Title: Zfp617 – Zfp617 protein in Mus musculus

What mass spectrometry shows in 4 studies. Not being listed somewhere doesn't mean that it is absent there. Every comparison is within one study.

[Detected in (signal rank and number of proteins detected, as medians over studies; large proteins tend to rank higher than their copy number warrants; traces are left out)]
• hematopoietic progenitor cells — #4400 of 6600 (1 study)

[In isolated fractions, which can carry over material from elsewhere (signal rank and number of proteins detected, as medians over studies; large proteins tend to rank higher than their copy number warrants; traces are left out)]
• embryonic stem cells, chromatin — #1300 of 5400 (2 studies, 770 to 1900)

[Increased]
• wild-type Citrobacter rodentium infection vs uninfected, in intestinal epithelial cells isolated from the colon of mice: 1.3× (n=2)